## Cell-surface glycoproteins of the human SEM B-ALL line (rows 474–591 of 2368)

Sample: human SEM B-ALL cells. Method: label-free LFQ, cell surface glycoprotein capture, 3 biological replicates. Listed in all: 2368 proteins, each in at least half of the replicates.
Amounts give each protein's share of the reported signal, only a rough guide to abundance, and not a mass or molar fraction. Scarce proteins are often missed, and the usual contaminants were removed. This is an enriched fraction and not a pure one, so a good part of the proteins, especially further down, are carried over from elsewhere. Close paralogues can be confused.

{"Gene": "CLDND1", "Accession": "Q9NY35", "Description": "Claudin domain-containing protein 1", "Amount (%)": 0.021, "Found in": "3/3", "Usual location": "cell junction and tight junction"}
{"Gene": "TOP1", "Accession": "P11387", "Description": "DNA topoisomerase 1", "Amount (%)": 0.021, "Found in": "3/3", "Usual location": "nucleus and nucleolus"}
{"Gene": "BMPR2", "Accession": "Q13873", "Description": "Bone morphogenetic protein receptor type-2", "Amount (%)": 0.021, "Found in": "3/3", "Usual location": "cell membrane"}
{"Gene": "RPS18", "Accession": "P62269", "Description": "Small ribosomal subunit protein uS13", "Amount (%)": 0.02, "Found in": "3/3", "Usual location": "cytoplasm"}
{"Gene": "PCBP1", "Accession": "Q15365", "Description": "Poly(rC)-binding protein 1", "Amount (%)": 0.02, "Found in": "3/3", "Usual location": "nucleus and cytoplasm"}
{"Gene": "CYFIP2", "Accession": "Q96F07", "Description": "Cytoplasmic FMR1-interacting protein 2", "Amount (%)": 0.02, "Found in": "3/3", "Usual location": "cytoplasm and nucleus"}
{"Gene": "ZNF512", "Accession": "Q96ME7", "Description": "Zinc finger protein 512", "Amount (%)": 0.02, "Found in": "3/3", "Usual location": "nucleus"}
{"Gene": "MYO18A", "Accession": "Q92614", "Description": "Unconventional myosin-XVIIIa", "Amount (%)": 0.02, "Found in": "3/3", "Usual location": "Golgi and cytoplasm"}
{"Gene": "SFPQ", "Accession": "P23246", "Description": "Splicing factor, proline- and glutamine-rich", "Amount (%)": 0.02, "Found in": "3/3", "Usual location": "nucleus and cytoplasm"}
{"Gene": "C2CD5", "Accession": "Q86YS7", "Description": "C2 domain-containing protein 5", "Amount (%)": 0.02, "Found in": "3/3", "Usual location": "cytoplasmic vesicle membrane and cytoplasm"}
{"Gene": "CCT8", "Accession": "P50990", "Description": "T-complex protein 1 subunit theta", "Amount (%)": 0.02, "Found in": "3/3", "Usual location": "cytoplasm and cytoskeleton"}
{"Gene": "HLA-E", "Accession": "P13747", "Description": "HLA class I histocompatibility antigen, alpha chain E", "Amount (%)": 0.02, "Found in": "3/3", "Usual location": "cell membrane and Golgi"}
{"Gene": "TRIM33", "Accession": "Q9UPN9", "Description": "E3 ubiquitin-protein ligase TRIM33", "Amount (%)": 0.02, "Found in": "2/3", "Usual location": "nucleus"}
{"Gene": "ESYT1", "Accession": "Q9BSJ8", "Description": "Extended synaptotagmin-1", "Amount (%)": 0.02, "Found in": "3/3", "Usual location": "endoplasmic reticulum and cell membrane"}
{"Gene": "ELAVL1", "Accession": "Q15717", "Description": "ELAV-like protein 1", "Amount (%)": 0.02, "Found in": "3/3", "Usual location": "cytoplasm and nucleus"}
{"Gene": "IL21R", "Accession": "Q9HBE5", "Description": "Interleukin-21 receptor", "Amount (%)": 0.02, "Found in": "3/3", "Usual location": "membrane"}
{"Gene": "ADNP", "Accession": "Q9H2P0", "Description": "Activity-dependent neuroprotector homeobox protein", "Amount (%)": 0.02, "Found in": "3/3", "Usual location": "nucleus and chromosome"}
{"Gene": "RAB1B", "Accession": "Q9H0U4", "Description": "Ras-related protein Rab-1B", "Amount (%)": 0.02, "Found in": "3/3", "Usual location": "cytoplasm and membrane"}
{"Gene": "RPL13A", "Accession": "P40429", "Description": "Large ribosomal subunit protein uL13", "Amount (%)": 0.02, "Found in": "3/3", "Usual location": "cytoplasm"}
{"Gene": "SYNCRIP", "Accession": "O60506", "Description": "Heterogeneous nuclear ribonucleoprotein Q", "Amount (%)": 0.02, "Found in": "3/3", "Usual location": "cytoplasm and microsome"}
{"Gene": "GOT2", "Accession": "P00505", "Description": "Aspartate aminotransferase, mitochondrial", "Amount (%)": 0.02, "Found in": "3/3", "Usual location": "mitochondrion and cell membrane"}
{"Gene": "RPS13", "Accession": "P62277", "Description": "Small ribosomal subunit protein uS15", "Amount (%)": 0.019, "Found in": "3/3", "Usual location": "cytoplasm and nucleus"}
{"Gene": "SMARCA4", "Accession": "P51532", "Description": "SWI/SNF-related matrix-associated actin-dependent regulator of chromatin subfamily A member 4", "Amount (%)": 0.019, "Found in": "3/3", "Usual location": "nucleus"}
{"Gene": "RNF149", "Accession": "Q8NC42", "Description": "E3 ubiquitin-protein ligase RNF149", "Amount (%)": 0.019, "Found in": "3/3", "Usual location": "membrane"}
{"Gene": "DARS1", "Accession": "P14868", "Description": "Aspartate--tRNA ligase, cytoplasmic", "Amount (%)": 0.019, "Found in": "3/3", "Usual location": "cytoplasm and cytosol"}
{"Gene": "H2BC21/H2BC3/H2BC17/…", "Accession": "Q16778", "Description": "Histone H2B type 2-E", "Amount (%)": 0.019, "Found in": "3/3", "Usual location": "nucleus and chromosome"}
{"Gene": "VARS1", "Accession": "P26640", "Description": "Valine--tRNA ligase", "Amount (%)": 0.019, "Found in": "3/3", "Usual location": ""}
{"Gene": "NNT", "Accession": "Q13423", "Description": "NAD(P) transhydrogenase, mitochondrial", "Amount (%)": 0.019, "Found in": "3/3", "Usual location": "mitochondrion"}
{"Gene": "MTA2", "Accession": "O94776", "Description": "Metastasis-associated protein MTA2", "Amount (%)": 0.019, "Found in": "3/3", "Usual location": "nucleus"}
{"Gene": "HSD17B12", "Accession": "Q53GQ0", "Description": "Very-long-chain 3-oxoacyl-CoA reductase", "Amount (%)": 0.019, "Found in": "3/3", "Usual location": "endoplasmic reticulum"}
{"Gene": "ADAM22", "Accession": "Q9P0K1", "Description": "Disintegrin and metalloproteinase domain-containing protein 22", "Amount (%)": 0.019, "Found in": "3/3", "Usual location": "cell membrane and cell projection"}
{"Gene": "IQSEC1", "Accession": "Q6DN90", "Description": "IQ motif and SEC7 domain-containing protein 1", "Amount (%)": 0.019, "Found in": "3/3", "Usual location": "cytoplasm and nucleus"}
{"Gene": "CCT2", "Accession": "P78371", "Description": "T-complex protein 1 subunit beta", "Amount (%)": 0.019, "Found in": "3/3", "Usual location": "cytoplasm"}
{"Gene": "CD300A", "Accession": "Q9UGN4", "Description": "CMRF35-like molecule 8", "Amount (%)": 0.019, "Found in": "3/3", "Usual location": "cell membrane"}
{"Gene": "MCM3", "Accession": "P25205", "Description": "DNA replication licensing factor MCM3", "Amount (%)": 0.019, "Found in": "3/3", "Usual location": "nucleus and chromosome"}
{"Gene": "HCFC1", "Accession": "P51610", "Description": "Host cell factor 1", "Amount (%)": 0.019, "Found in": "3/3", "Usual location": "cytoplasm and nucleus"}
{"Gene": "TMPO", "Accession": "P42166", "Description": "Lamina-associated polypeptide 2, isoform alpha", "Amount (%)": 0.019, "Found in": "3/3", "Usual location": "nucleus and chromosome"}
{"Gene": "MACROH2A1", "Accession": "O75367", "Description": "Core histone macro-H2A.1", "Amount (%)": 0.019, "Found in": "3/3", "Usual location": "nucleus and chromosome"}
{"Gene": "HSPH1", "Accession": "Q92598", "Description": "Heat shock protein 105 kDa", "Amount (%)": 0.019, "Found in": "3/3", "Usual location": "cytoplasm"}
{"Gene": "CADM4", "Accession": "Q8NFZ8", "Description": "Cell adhesion molecule 4", "Amount (%)": 0.019, "Found in": "3/3", "Usual location": "membrane"}
{"Gene": "UQCRC1", "Accession": "P31930", "Description": "Cytochrome b-c1 complex subunit 1, mitochondrial", "Amount (%)": 0.019, "Found in": "3/3", "Usual location": "mitochondrion"}
{"Gene": "CALR", "Accession": "P27797", "Description": "Calreticulin", "Amount (%)": 0.018, "Found in": "3/3", "Usual location": "endoplasmic reticulum and cytoplasm"}
{"Gene": "SND1", "Accession": "Q7KZF4", "Description": "Staphylococcal nuclease domain-containing protein 1", "Amount (%)": 0.018, "Found in": "3/3", "Usual location": "cytoplasm and nucleus"}
{"Gene": "LRP6", "Accession": "O75581", "Description": "Low-density lipoprotein receptor-related protein 6", "Amount (%)": 0.018, "Found in": "3/3", "Usual location": "cell membrane and endoplasmic reticulum"}
{"Gene": "SUPT16H", "Accession": "Q9Y5B9", "Description": "FACT complex subunit SPT16", "Amount (%)": 0.018, "Found in": "3/3", "Usual location": "nucleus and chromosome"}
{"Gene": "FAM120A", "Accession": "Q9NZB2", "Description": "Constitutive coactivator of PPAR-gamma-like protein 1", "Amount (%)": 0.018, "Found in": "3/3", "Usual location": "cytoplasm and cell membrane"}
{"Gene": "CHTF18", "Accession": "Q8WVB6", "Description": "Chromosome transmission fidelity protein 18 homolog", "Amount (%)": 0.018, "Found in": "2/3", "Usual location": "nucleus"}
{"Gene": "DCBLD2", "Accession": "Q96PD2", "Description": "Discoidin, CUB and LCCL domain-containing protein 2", "Amount (%)": 0.018, "Found in": "3/3", "Usual location": "membrane"}
{"Gene": "VCP", "Accession": "P55072", "Description": "Transitional endoplasmic reticulum ATPase", "Amount (%)": 0.018, "Found in": "3/3", "Usual location": "cytoplasm and cytosol"}
{"Gene": "TM9SF3", "Accession": "Q9HD45", "Description": "Transmembrane 9 superfamily member 3", "Amount (%)": 0.018, "Found in": "3/3", "Usual location": "membrane"}
{"Gene": "NUP214", "Accession": "P35658", "Description": "Nuclear pore complex protein Nup214", "Amount (%)": 0.018, "Found in": "3/3", "Usual location": "nucleus and nuclear pore complex"}
{"Gene": "ICOSLG", "Accession": "O75144", "Description": "ICOS ligand", "Amount (%)": 0.018, "Found in": "3/3", "Usual location": "cell membrane"}
{"Gene": "VPS13C", "Accession": "Q709C8", "Description": "Intermembrane lipid transfer protein VPS13C", "Amount (%)": 0.018, "Found in": "3/3", "Usual location": "mitochondrion and lipid droplet"}
{"Gene": "THRAP3", "Accession": "Q9Y2W1", "Description": "Thyroid hormone receptor-associated protein 3", "Amount (%)": 0.018, "Found in": "3/3", "Usual location": "nucleus and nucleoplasm"}
{"Gene": "PAICS", "Accession": "P22234", "Description": "Bifunctional phosphoribosylaminoimidazole carboxylase/phosphoribosylaminoimidazole succinocarboxamide synthetase", "Amount (%)": 0.018, "Found in": "3/3", "Usual location": ""}
{"Gene": "SYPL1", "Accession": "Q16563", "Description": "Synaptophysin-like protein 1", "Amount (%)": 0.018, "Found in": "3/3", "Usual location": "cytoplasmic vesicle membrane and melanosome"}
{"Gene": "ITGA6", "Accession": "P23229", "Description": "Integrin alpha-6", "Amount (%)": 0.018, "Found in": "3/3", "Usual location": "cell membrane"}
{"Gene": "EPB41L2", "Accession": "O43491", "Description": "Band 4.1-like protein 2", "Amount (%)": 0.018, "Found in": "3/3", "Usual location": "cytoplasm and cytoskeleton"}
{"Gene": "CCT4", "Accession": "P50991", "Description": "T-complex protein 1 subunit delta", "Amount (%)": 0.017, "Found in": "3/3", "Usual location": "cytoplasm and melanosome"}
{"Gene": "ZDHHC5", "Accession": "Q9C0B5", "Description": "Palmitoyltransferase ZDHHC5", "Amount (%)": 0.017, "Found in": "3/3", "Usual location": "cell membrane and synapse"}
{"Gene": "DOCK2", "Accession": "Q92608", "Description": "Dedicator of cytokinesis protein 2", "Amount (%)": 0.017, "Found in": "3/3", "Usual location": "endomembrane system and cytoplasm"}
{"Gene": "ERLIN2", "Accession": "O94905", "Description": "Erlin-2", "Amount (%)": 0.017, "Found in": "3/3", "Usual location": "endoplasmic reticulum"}
{"Gene": "CADM1", "Accession": "Q9BY67", "Description": "Cell adhesion molecule 1", "Amount (%)": 0.017, "Found in": "3/3", "Usual location": "cell membrane and synapse"}
{"Gene": "LAT2", "Accession": "Q9GZY6", "Description": "Linker for activation of T-cells family member 2", "Amount (%)": 0.017, "Found in": "3/3", "Usual location": "cell membrane"}
{"Gene": "NUP133", "Accession": "Q8WUM0", "Description": "Nuclear pore complex protein Nup133", "Amount (%)": 0.017, "Found in": "3/3", "Usual location": "nucleus and nuclear pore complex"}
{"Gene": "CCT6A", "Accession": "P40227", "Description": "T-complex protein 1 subunit zeta", "Amount (%)": 0.017, "Found in": "3/3", "Usual location": "cytoplasm"}
{"Gene": "TPR", "Accession": "P12270", "Description": "Nucleoprotein TPR", "Amount (%)": 0.017, "Found in": "3/3", "Usual location": "nucleus and nuclear pore complex"}
{"Gene": "TMEM237", "Accession": "Q96Q45", "Description": "Transmembrane protein 237", "Amount (%)": 0.017, "Found in": "3/3", "Usual location": "membrane and cell projection"}
{"Gene": "YWHAZ", "Accession": "P63104", "Description": "14-3-3 protein zeta/delta", "Amount (%)": 0.017, "Found in": "3/3", "Usual location": "cytoplasm and melanosome"}
{"Gene": "ERO1A", "Accession": "Q96HE7", "Description": "ERO1-like protein alpha", "Amount (%)": 0.017, "Found in": "3/3", "Usual location": "endoplasmic reticulum and Golgi"}
{"Gene": "GNB1", "Accession": "P62873", "Description": "Guanine nucleotide-binding protein G(I)/G(S)/G(T) subunit beta-1", "Amount (%)": 0.017, "Found in": "3/3", "Usual location": ""}
{"Gene": "MYH10", "Accession": "P35580", "Description": "Myosin-10", "Amount (%)": 0.017, "Found in": "3/3", "Usual location": "cell projection and lamellipodium"}
{"Gene": "STEAP3", "Accession": "Q658P3", "Description": "Metalloreductase STEAP3", "Amount (%)": 0.017, "Found in": "3/3", "Usual location": "endosome membrane"}
{"Gene": "AFG3L2", "Accession": "Q9Y4W6", "Description": "Mitochondrial inner membrane m-AAA protease component AFG3L2", "Amount (%)": 0.017, "Found in": "3/3", "Usual location": "mitochondrion"}
{"Gene": "NCAPH", "Accession": "Q15003", "Description": "Condensin complex subunit 2", "Amount (%)": 0.017, "Found in": "3/3", "Usual location": "nucleus and cytoplasm"}
{"Gene": "TFAM", "Accession": "Q00059", "Description": "Transcription factor A, mitochondrial", "Amount (%)": 0.017, "Found in": "3/3", "Usual location": "mitochondrion"}
{"Gene": "RHOG", "Accession": "P84095", "Description": "Rho-related GTP-binding protein RhoG", "Amount (%)": 0.017, "Found in": "3/3", "Usual location": "cell membrane"}
{"Gene": "RPS12", "Accession": "P25398", "Description": "Small ribosomal subunit protein eS12", "Amount (%)": 0.017, "Found in": "3/3", "Usual location": "cytoplasm and nucleus"}
{"Gene": "ABCF2", "Accession": "Q9UG63", "Description": "ATP-binding cassette sub-family F member 2", "Amount (%)": 0.017, "Found in": "3/3", "Usual location": ""}
{"Gene": "VDAC3", "Accession": "Q9Y277", "Description": "Non-selective voltage-gated ion channel VDAC3", "Amount (%)": 0.017, "Found in": "3/3", "Usual location": "mitochondrion and membrane"}
{"Gene": "ACAA2", "Accession": "P42765", "Description": "3-ketoacyl-CoA thiolase, mitochondrial", "Amount (%)": 0.017, "Found in": "3/3", "Usual location": "mitochondrion"}
{"Gene": "M6PR", "Accession": "P20645", "Description": "Cation-dependent mannose-6-phosphate receptor", "Amount (%)": 0.017, "Found in": "3/3", "Usual location": "lysosome"}
{"Gene": "SNRPD2", "Accession": "P62316", "Description": "Small nuclear ribonucleoprotein Sm D2", "Amount (%)": 0.017, "Found in": "3/3", "Usual location": "cytoplasm and cytosol"}
{"Gene": "CCT5", "Accession": "P48643", "Description": "T-complex protein 1 subunit epsilon", "Amount (%)": 0.016, "Found in": "3/3", "Usual location": "cytoplasm and cytoskeleton"}
{"Gene": "NDUFS3", "Accession": "O75489", "Description": "NADH dehydrogenase [ubiquinone] iron-sulfur protein 3, mitochondrial", "Amount (%)": 0.016, "Found in": "3/3", "Usual location": "mitochondrion"}
{"Gene": "AHCTF1", "Accession": "Q8WYP5", "Description": "Protein ELYS", "Amount (%)": 0.016, "Found in": "3/3", "Usual location": "cytoplasm and nucleus"}
{"Gene": "SLC25A1", "Accession": "P53007", "Description": "Tricarboxylate transport protein, mitochondrial", "Amount (%)": 0.016, "Found in": "3/3", "Usual location": "mitochondrion"}
{"Gene": "UBASH3B", "Accession": "Q8TF42", "Description": "Ubiquitin-associated and SH3 domain-containing protein B", "Amount (%)": 0.016, "Found in": "3/3", "Usual location": "cytoplasm and nucleus"}
{"Gene": "MTCH2", "Accession": "Q9Y6C9", "Description": "Mitochondrial carrier homolog 2", "Amount (%)": 0.016, "Found in": "3/3", "Usual location": "mitochondrion"}
{"Gene": "PRPF6", "Accession": "O94906", "Description": "Pre-mRNA-processing factor 6", "Amount (%)": 0.016, "Found in": "3/3", "Usual location": "nucleus and nucleoplasm"}
{"Gene": "RPL18A", "Accession": "Q02543", "Description": "Large ribosomal subunit protein eL20", "Amount (%)": 0.016, "Found in": "3/3", "Usual location": "cytoplasm"}
{"Gene": "RRP1B", "Accession": "Q14684", "Description": "Ribosomal RNA processing protein 1 homolog B", "Amount (%)": 0.016, "Found in": "3/3", "Usual location": "nucleus and nucleolus"}
{"Gene": "SEMA4A", "Accession": "Q9H3S1", "Description": "Semaphorin-4A", "Amount (%)": 0.016, "Found in": "3/3", "Usual location": "cell membrane"}
{"Gene": "ITGAE", "Accession": "P38570", "Description": "Integrin alpha-E", "Amount (%)": 0.016, "Found in": "3/3", "Usual location": "membrane"}
{"Gene": "NSUN2", "Accession": "Q08J23", "Description": "RNA cytosine C(5)-methyltransferase NSUN2", "Amount (%)": 0.016, "Found in": "3/3", "Usual location": "nucleus and nucleolus"}
{"Gene": "CSE1L", "Accession": "P55060", "Description": "Exportin-2", "Amount (%)": 0.016, "Found in": "3/3", "Usual location": "cytoplasm and nucleus"}
{"Gene": "ARF1/ARF3", "Accession": "P84077", "Description": "ADP-ribosylation factor 1", "Amount (%)": 0.016, "Found in": "3/3", "Usual location": "Golgi and synapse"}
{"Gene": "IL10RB", "Accession": "Q08334", "Description": "Interleukin-10 receptor subunit beta", "Amount (%)": 0.016, "Found in": "3/3", "Usual location": "membrane"}
{"Gene": "NOTCH1", "Accession": "P46531", "Description": "Neurogenic locus notch homolog protein 1", "Amount (%)": 0.016, "Found in": "3/3", "Usual location": "cell membrane and late endosome membrane"}
{"Gene": "EPHB4", "Accession": "P54760", "Description": "Ephrin type-B receptor 4", "Amount (%)": 0.016, "Found in": "3/3", "Usual location": "cell membrane"}
{"Gene": "IFNGR1", "Accession": "P15260", "Description": "Interferon gamma receptor 1", "Amount (%)": 0.016, "Found in": "3/3", "Usual location": "cell membrane"}
{"Gene": "FLOT2", "Accession": "Q14254", "Description": "Flotillin-2", "Amount (%)": 0.016, "Found in": "3/3", "Usual location": "cell membrane and membrane"}
{"Gene": "COPG1", "Accession": "Q9Y678", "Description": "Coatomer subunit gamma-1", "Amount (%)": 0.016, "Found in": "3/3", "Usual location": "cytoplasm and Golgi"}
{"Gene": "CTSC", "Accession": "P53634", "Description": "Dipeptidyl peptidase 1", "Amount (%)": 0.016, "Found in": "3/3", "Usual location": "lysosome"}
{"Gene": "OPA1", "Accession": "O60313", "Description": "Dynamin-like GTPase OPA1, mitochondrial", "Amount (%)": 0.016, "Found in": "3/3", "Usual location": "mitochondrion"}
{"Gene": "ZC3HAV1", "Accession": "Q7Z2W4", "Description": "Zinc finger CCCH-type antiviral protein 1", "Amount (%)": 0.016, "Found in": "3/3", "Usual location": "cytoplasm and nucleus"}
{"Gene": "RBM39", "Accession": "Q14498", "Description": "RNA-binding protein 39", "Amount (%)": 0.016, "Found in": "3/3", "Usual location": "nucleus"}
{"Gene": "MSN", "Accession": "P26038", "Description": "Moesin", "Amount (%)": 0.016, "Found in": "3/3", "Usual location": "cell membrane and cytoplasm"}
{"Gene": "HNRNPD", "Accession": "Q14103", "Description": "Heterogeneous nuclear ribonucleoprotein D0", "Amount (%)": 0.015, "Found in": "3/3", "Usual location": "nucleus and cytoplasm"}
{"Gene": "MARS1", "Accession": "P56192", "Description": "Methionine--tRNA ligase, cytoplasmic", "Amount (%)": 0.015, "Found in": "3/3", "Usual location": "cytoplasm and cytosol"}
{"Gene": "CTNNA1", "Accession": "P35221", "Description": "Catenin alpha-1", "Amount (%)": 0.015, "Found in": "3/3", "Usual location": "cytoplasm and cytoskeleton"}
{"Gene": "TGFBR2", "Accession": "P37173", "Description": "TGF-beta receptor type-2", "Amount (%)": 0.015, "Found in": "3/3", "Usual location": "cell membrane and membrane raft"}
{"Gene": "PHF6", "Accession": "Q8IWS0", "Description": "PHD finger protein 6", "Amount (%)": 0.015, "Found in": "3/3", "Usual location": "nucleus and nucleolus"}
{"Gene": "SMARCC1", "Accession": "Q92922", "Description": "SWI/SNF complex subunit SMARCC1", "Amount (%)": 0.015, "Found in": "3/3", "Usual location": "nucleus and cytoplasm"}
{"Gene": "APMAP", "Accession": "Q9HDC9", "Description": "Adipocyte plasma membrane-associated protein", "Amount (%)": 0.015, "Found in": "3/3", "Usual location": "membrane"}
{"Gene": "PDS5A", "Accession": "Q29RF7", "Description": "Sister chromatid cohesion protein PDS5 homolog A", "Amount (%)": 0.015, "Found in": "3/3", "Usual location": "nucleus"}
{"Gene": "RPL6", "Accession": "Q02878", "Description": "Large ribosomal subunit protein eL6", "Amount (%)": 0.015, "Found in": "3/3", "Usual location": "cytoplasm and cytosol"}
{"Gene": "NIPSNAP1", "Accession": "Q9BPW8", "Description": "Protein NipSnap homolog 1", "Amount (%)": 0.015, "Found in": "3/3", "Usual location": "mitochondrion"}